Title: Homo sapiens SUMO2 Small ubiquitin-related modifier 2 (entries 1 to 250 of 750)

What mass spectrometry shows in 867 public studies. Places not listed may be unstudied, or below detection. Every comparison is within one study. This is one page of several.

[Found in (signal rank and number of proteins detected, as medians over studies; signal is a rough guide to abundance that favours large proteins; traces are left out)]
- iPSC-derived dopaminergic neurons | #57 of 8800 (1 study)
- melanoma tumor | #50 of 2700 (1 study)
- Huh7 xenograft tumor (Homo sapiens with Mus musculus) | #81 of 4400 (1 study)
- Merkel cell carcinoma xenograft tumor (Homo sapiens with Mus musculus) | #130 of 11000 (1 study)
- kidney organoids | #74 of 3500 (1 study)
- colon cancer cells | #110 of 6100 (1 study)
- medulloblastoma | #140 of 8200 (1 study)
- MAST109 cells | #140 of 8700 (1 study)
- medulloblastoma tumor | #140 of 8300 (1 study)
- HCC1937 cells | #100 of 4100 (1 study)
- intrahepatic cholangiocarcinoma cell lines | #83 of 2700 (1 study)
- MFM223 and MDA-MB-231 cells | #140 of 6900 (1 study)
- microglia | #140 of 7200 (1 study)
- KCNR cells | #180 of 8700 (1 study)
- BEAS-2B cells | #140 of 5100 (2 studies, 30 to 260)
- RCC4 cells | #160 of 6300 (1 study)
- 143B cells | #140 of 4500 (1 study)
- PANC-1 and stellate cell co-culture | #93 of 2000 (1 study)
- LX-2 cells | #180 of 7300 (2 studies, 48 to 310)
- BLM cells | #190 of 7700 (1 study)
- LP-1 cells | #200 of 8100 (1 study)
- B cells | #99 of 2000 (1 study)
- MV4-11 cells | #180 of 6700 (5 studies, 7 to 3200)
- Mast97 cells | #210 of 8700 (1 study)
- Caki-1 cells | #82 of 1200 (1 study)
- A431 cells | #210 of 7900 (3 studies, 180 to 1600)
- LGG275 astrocytoma cells | #180 of 5300 (1 study)
- OPM-2 cells | #220 of 8100 (1 study)
- lymphoma cell lines | #240 of 9100 (1 study)
- HEL cells | #180 of 5500 (1 study)
- SK-N-BE(2)-C cells | #180 of 4700 (1 study)
- HD-MB03 cells | #170 of 4300 (2 studies, 64 to 280)
- CD4+ CAR-T cells | #190 of 5100 (1 study)
- SK-MEL-147 cells | #240 of 8000 (1 study)
- CD8+ CAR-T cells | #220 of 6400 (1 study)
- pancreatic stellate cells | #99 of 1300 (1 study)
- HMEC-1 cells | #160 of 3300 (1 study)
- OVCAR-3 cells | #250 of 7300 (3 studies, 78 to 2600)
- neural progenitor cells | #250 of 7300 (3 studies, 230 to 1300)
- EBC-1 cells | #220 of 5000 (2 studies, 100 to 340)
- intestine | #150 of 2200 (1 study)
- Flp-In T-REx 293 cells | #300 of 8300 (1 study)
- HEK293 cells | #240 of 5500 (34 studies, middle half 120 to 580)
- T cells | #210 of 4200 (6 studies, 56 to 1200)
- tumor interstitial fluid | #160 of 2200 (1 study)
- endometrium | #210 of 4000 (1 study)
- A549-ACE2 cells (Homo sapiens with Severe acute respiratory syndrome-related coronavirus) | #260 of 5700 (1 study)
- BE(2)-C cells | #260 of 5400 (2 studies, 130 to 380)
- H1975 cells | #200 of 3000 (1 study)
- head and neck squamous cell carcinoma tumor | #340 of 9200 (1 study)
- MDA-MB-415 cells | #230 of 4000 (1 study)
- neural stem cell spheroids | #190 of 2600 (1 study)
- differentiated neural progenitor cells | #290 of 5900 (1 study)
- Jurkat cells | #300 of 6200 (13 studies, middle half 180 to 770)
- iPSC-derived cardiomyocyte differentiation culture | #260 of 4400 (1 study)
- articular chondrocytes | #340 of 7200 (1 study)
- glioma stem cells | #370 of 8500 (2 studies, 65 to 680)
- ovarian tumor | #360 of 8100 (2 studies, 140 to 580)
- jejunal enteroids | #350 of 6700 (1 study)
- EGI-1 cells | #330 of 5800 (1 study)
- iPSC-derived cardiomyocytes | #340 of 6000 (3 studies, 150 to 800)
- PSN1 cells | #420 of 8900 (1 study)
- CD34+ hematopoietic stem/progenitor cells | #370 of 7000 (1 study)
- HEK293 Flp-In cells | #420 of 8400 (1 study)
- CD8+ T cells | #190 of 1700 (2 studies, 180 to 200)
- K562 cells | #360 of 6200 (17 studies, middle half 170 to 2000)
- naive B cells | #260 of 3300 (2 studies, 140 to 390)
- RS4;11 cells | #360 of 5800 (1 study)
- H441 cells | #410 of 7600 (3 studies, 260 to 830)
- tonsil | #340 of 5000 (1 study)
- SH-SY5Y cells | #410 of 7500 (13 studies, middle half 200 to 1400)
- Mono-Mac-6 cells | #370 of 6000 (1 study)
- teratoma | #280 of 3400 (1 study)
- BeWo b30 cells | #300 of 4000 (1 study)
- Huh-7 Lunet cells | #250 of 2700 (1 study)
- diffuse intrinsic pontine glioma cells | #250 of 2600 (1 study)
- Ewing sarcoma cells | #420 of 7300 (1 study)
- T-REx-293 cells | #420 of 7100 (2 studies, 300 to 530)
- 451Lu cells | #310 of 4000 (1 study)
- SK-N-BE(2) cells | #400 of 6600 (2 studies, 5 to 800)
- RD cells | #450 of 7700 (2 studies, 110 to 790)
- SKOV3-IP1 cells | #420 of 6300 (1 study)
- MM6 cells | #410 of 5900 (1 study)
- TIG-3 cells | #440 of 6700 (1 study)
- U251 cells | #400 of 5400 (3 studies, 250 to 710)
- gingival crevicular fluid (Homo sapiens with microbial community) | #270 of 2500 (1 study)
- HUVEC-CS cells | #420 of 5900 (1 study)
- jejunal enterocytes | #430 of 6200 (1 study)
- pluripotent stem cell-derived neurons | #350 of 4100 (1 study)
- SK-MEL-239 cells | #380 of 4700 (1 study)
- dermal interstitial fluid | #200 of 1300 (1 study)
- CD4+ T cells | #390 of 4800 (4 studies, 160 to 1600)
- NLF cells | #340 of 3600 (1 study)
- pancreatic cancer cells | #460 of 6300 (1 study)
- SCC13 cells | #380 of 4400 (1 study)
- 22Rv1 cells | #420 of 5100 (8 studies, middle half 250 to 910)
- HEK293T cells | #430 of 5500 (31 studies, middle half 260 to 1100)
- A549-ACE2 cells | #430 of 5400 (2 studies, 250 to 620)
- Flp-In 293 cells | #520 of 7700 (1 study)
- oral squamous cell carcinoma | #400 of 4600 (1 study)
- A549 cells | #460 of 6200 (25 studies, middle half 300 to 1800)
- THP-1 cells | #470 of 6100 (8 studies, middle half 250 to 1100)
- colon organoids | #520 of 7500 (1 study)
- OCI-AML3 cells | #470 of 6000 (1 study)
- JeKo-1 cells | #450 of 5500 (1 study)
- jejunal mucosa | #490 of 6400 (1 study)
- MOLM-13 cells | #540 of 7600 (2 studies, 520 to 570)
- UT-7 cells | #480 of 5900 (1 study)
- testicular peritubular cells | #210 of 1200 (1 study)
- VCaP cells | #510 of 6300 (2 studies, 150 to 860)
- KG-1a cells | #490 of 6000 (1 study)
- A549-ACE2 cells (Homo sapiens with Severe acute respiratory syndrome coronavirus 2) | #470 of 5400 (2 studies, 260 to 680)
- mammary xenograft tumor (Homo sapiens with Mus musculus) | #590 of 8100 (1 study)
- temporal lobe | #410 of 3800 (1 study)
- NB4 cells | #520 of 6000 (1 study)
- epithelial cells | #360 of 2900 (1 study)
- C3A cells | #400 of 3400 (1 study)
- QH cells | #400 of 3500 (1 study)
- HAP1 cells | #580 of 7200 (7 studies, 120 to 4900)
- IMR-90 cells | #590 of 7500 (1 study)
- skeletal muscle myotubes | #410 of 3600 (1 study)
- 3D intestinal model | #220 of 1100 (1 study)
- skin mast cells | #370 of 2900 (1 study)
- NT2-D1 cells | #480 of 4800 (1 study)
- induced pluripotent stem cells | #570 of 6700 (10 studies, middle half 340 to 1600)
- KG-1 cells | #540 of 6000 (1 study)
- NCI-H1975 cells | #520 of 5500 (2 studies, 360 to 680)
- H9 embryonic stem cells | #480 of 4600 (1 study)
- high-grade glioma | #480 of 4600 (1 study)
- SIG-M5 cells | #540 of 5800 (1 study)
- occipital cortex | #440 of 3800 (1 study)
- induced regulatory T cells | #430 of 3500 (1 study)
- regulatory T cells | #410 of 3100 (1 study)
- BT-474 cells | #670 of 8000 (2 studies, 140 to 1200)
- SiHa cells (Homo sapiens with Human papillomavirus type 16) | #470 of 3900 (1 study)
- adipose tissue mast cells | #410 of 3000 (1 study)
- iPSC-derived myoblasts | #570 of 5700 (1 study)
- activated CD4+ T cells | #440 of 3400 (1 study)
- keratinocytes | #490 of 4200 (5 studies, 280 to 2700)
- monocytes | #410 of 3000 (3 studies, 310 to 510)
- HEL92.1.7 cells | #580 of 5800 (1 study)
- PL-21 cells | #580 of 5700 (1 study)
- SK-N-SH cells | #440 of 3300 (1 study)
- SKM-1 cells | #600 of 6000 (1 study)
- VL-17A cells | #610 of 6100 (1 study)
- esophageal epithelium | #390 of 2500 (1 study)
- SK-N-SH cells (Homo sapiens with Japanese encephalitis virus) | #440 of 3200 (1 study)
- CD3+ T cells | #440 of 3100 (1 study)
- MEL202 R625G-DEG cells | #700 of 7900 (1 study)
- SET-2 cells | #610 of 5900 (1 study)
- SK-N-SH cells (Homo sapiens with West Nile virus) | #450 of 3200 (1 study)
- PC-3 cells | #630 of 6400 (7 studies, 160 to 4500)
- PLB-985 cells | #610 of 5900 (1 study)
- LS1034 cells | #700 of 7900 (1 study)
- THP-1 macrophages | #560 of 4800 (8 studies, middle half 440 to 800)
- THP-1 cells (Homo sapiens with Semliki Forest virus) | #570 of 4900 (1 study)
- HepG2 cells | #680 of 7200 (13 studies, middle half 480 to 1400)
- SD-1 cells | #610 of 5700 (1 study)
- MIA PaCa-2 cells | #580 of 5000 (8 studies, middle half 370 to 790)
- HaCaT cells | #460 of 3200 (8 studies, middle half 180 to 780)
- ovary | #490 of 3600 (2 studies, 460 to 520)
- conventional CD4+ T cells | #450 of 3000 (1 study)
- MelJuSo cells | #580 of 5000 (2 studies, 230 to 940)
- PNT1A cells | #610 of 5300 (1 study)
- peripheral blood leukemia cells | #630 of 5600 (3 studies, 600 to 740)
- MD55A3 cells | #730 of 7700 (1 study)
- cerebellar cortex | #320 of 1500 (1 study)
- glioblastoma cells | #720 of 7200 (3 studies, 200 to 4400)
- OV81.2 cells | #720 of 7200 (1 study)
- OVCAR-8 cells | #680 of 6300 (2 studies, 190 to 1200)
- SCC-25 cells | #490 of 3300 (1 study)
- SEM cells | #780 of 8100 (1 study)
- HK-2 cells (Homo sapiens with Severe acute respiratory syndrome coronavirus 2) | #580 of 4300 (1 study)
- ME-1 cells | #670 of 5800 (1 study)
- U2OS cells | #680 of 5900 (10 studies, middle half 420 to 950)
- PL45 cells | #440 of 2500 (1 study)
- cerebellum | #550 of 3800 (3 studies, 400 to 1400)
- HMy2.C1R cells | #790 of 7700 (1 study)
- NBL-S cells | #560 of 3900 (1 study)
- SNU-475 cells | #290 of 1000 (1 study)
- RPTEC/TERT1 cells | #570 of 4000 (1 study)
- 2102Ep cells | #510 of 3200 (1 study)
- Ishikawa cells | #660 of 5400 (2 studies, 120 to 1200)
- ascending colon | #430 of 2300 (1 study)
- DLD-1 cells | #740 of 6600 (5 studies, 460 to 1400)
- DKFZ-BT40 cells | #690 of 5600 (1 study)
- soleus muscle | #700 of 5800 (1 study)
- urinary bladder | #620 of 4600 (1 study)
- LS174T cells | #710 of 6000 (1 study)
- synovial fibroblasts | #590 of 4100 (2 studies, 370 to 810)
- parietal cortex | #570 of 3700 (1 study)
- OCI-AML5 cells | #720 of 5900 (1 study)
- JSQ-3 cells | #540 of 3300 (1 study)
- cortical neurons | #440 of 2200 (1 study)
- MDA-MB-231 cells | #610 of 4100 (26 studies, middle half 300 to 1400)
- C1R cells | #450 of 2200 (1 study)
- SQ20B cells | #550 of 3200 (1 study)
- iPS cells | #780 of 6600 (2 studies, 240 to 1300)
- Ramos cells | #790 of 6700 (2 studies, 610 to 980)
- OCI-AML2 cells | #710 of 5200 (2 studies, 570 to 850)
- nasal secretions | #370 of 1400 (1 study)
- RPMI-8226 cells | #780 of 6200 (2 studies, 220 to 1300)
- DKFZ-BT66 cells | #760 of 5700 (1 study)
- HSC-6 cells | #580 of 3200 (1 study)
- thyroid gland | #540 of 2800 (2 studies, 160 to 930)
- 3D intestinal model (Homo sapiens with Entamoeba histolytica) | #360 of 1200 (1 study)
- amniotic fluid cells | #530 of 2700 (1 study)
- myotubes | #520 of 2500 (1 study)
- EOL-1 cells | #800 of 5900 (1 study)
- Capan-2 cells | #730 of 4900 (1 study)
- MCF10A cells | #610 of 3400 (7 studies, 140 to 1600)
- AML blasts | #740 of 5000 (1 study)
- peripheral blood AML blasts | #780 of 5500 (1 study)
- CD34+ bone marrow cells | #680 of 4100 (1 study)
- follicular fluid | #330 of 980 (1 study)
- HUVEC | #860 of 6500 (5 studies, 75 to 4500)
- induced hepatocytes | #820 of 5900 (1 study)
- HCT116 cells | #820 of 5800 (21 studies, middle half 450 to 1300)
- HPDE cells | #540 of 2500 (1 study)
- bone marrow mesenchymal stromal cells | #840 of 5800 (1 study)
- thyroid | #500 of 2000 (2 studies, 390 to 610)
- SK-HEP-1 cells | #660 of 3600 (1 study)
- LNCaP AI cells | #910 of 6700 (1 study)
- U-87 MG cells | #960 of 7400 (3 studies, 900 to 1300)
- LNCaP cells | #710 of 4000 (3 studies, 280 to 1100)
- patient-derived glioblastoma cells | #720 of 4100 (1 study)
- bronchoalveolar lavage fluid | #430 of 1400 (2 studies, 350 to 510)
- lung tumor | #820 of 5300 (2 studies, 430 to 1200)
- naive T cells | #830 of 5400 (1 study)
- ML-2 cells | #860 of 5800 (1 study)
- prostate cancer cells | #1000 of 8400 (2 studies, 160 to 1900)
- A549 cells (Homo sapiens with Influenza A virus) | #1100 of 8800 (2 studies, 270 to 1900)
- B-ALL cells | #490 of 1800 (1 study)
- mesenchymal stem cells | #910 of 6300 (3 studies, 640 to 1200)
- podocytes | #570 of 2400 (1 study)
- lung | #720 of 3900 (6 studies, 270 to 4700)
- memory T cells | #860 of 5500 (1 study)
- H1299 cells | #1000 of 7500 (2 studies, 380 to 1600)
- SK-N-BE(2) cells (Homo sapiens with Human alphaherpesvirus 3) | #870 of 5600 (1 study)
- DAOY cells | #910 of 5900 (2 studies, 900 to 920)
- WM239A cells | #1000 of 7200 (1 study)
- RPE1 cells | #800 of 4600 (3 studies, 310 to 1000)
- metastatic tumor | #550 of 2100 (1 study)
- OE33 cells | #820 of 4600 (2 studies, 450 to 1200)
- colorectal tumor | #770 of 4000 (3 studies, 310 to 940)
- A2780 cells | #1000 of 7300 (3 studies, 520 to 1400)
- neuroblastoma cells | #590 of 2300 (2 studies, 160 to 1000)
- medulla oblongata | #680 of 2900 (1 study)
- SK-N-SH cells (Homo sapiens with Severe acute respiratory syndrome coronavirus 2) | #860 of 4600 (1 study)
- umbilical vein endothelial cells | #680 of 2900 (5 studies, 140 to 2600)